## MHO1 (MEMO1 family protein MHO1) in Saccharomyces cerevisiae

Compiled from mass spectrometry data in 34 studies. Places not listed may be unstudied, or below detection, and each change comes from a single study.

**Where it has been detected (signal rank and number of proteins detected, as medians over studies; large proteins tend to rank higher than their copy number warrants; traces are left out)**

• meiotic cells; no. 1000 of 2600 (1 study)
• cultured cells; no. 1300 of 3800 (27 studies, middle half 1000 to 1900)
• colonies; no. 1100 of 2500 (1 study)

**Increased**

• tunicamycin (4 h) vs untreated, in wild-type Saccharomyces cerevisiae cells grown in SCD medium: 2.4x (n=4)
• tunicamycin (4 h) vs untreated, in rpn4 deletion cells, in wild-type Saccharomyces cerevisiae cells grown in SCD medium: 1.8x (n=4)
• 5 h vs 0 h in sporulation medium, in diploid SK1 budding yeast cells: 1.6x (n=3)
• 10 h vs 0 h in sporulation medium, in diploid SK1 budding yeast cells: 1.8x (n=3)
• 2 h glycerol at 37°C vs glucose, wild type, in Saccharomyces cerevisiae BY4741 cells: 3.9x (n=4)
• prior heat shock vs no heat shock, 1 h glucose starvation, in haploid Saccharomyces cerevisiae cells grown in SCD medium: 1.5x (n=4)
• prior heat shock vs no heat shock, 20 h glucose starvation, in haploid Saccharomyces cerevisiae cells grown in SCD medium: 1.8x (n=4)

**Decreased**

• Hsf1 depletion with Msn2/Msn4 deletion vs control strain, at 42 °C for 30 min, in Saccharomyces cerevisiae anchor-away strain cells: 2.3x (n=3)
• spe1 deletion vs wild type, both under 6 h nitrogen starvation, in Saccharomyces cerevisiae BY4741 yeast cells: 2.2x (n=4)

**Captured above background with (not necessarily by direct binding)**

• Phb2-FLAG pull-down vs untagged wild-type control, LDS elution, in anti-FLAG pull-downs from lysed mitochondria of Saccharomyces cerevisiae: quantified only in Phb2-FLAG (n=3)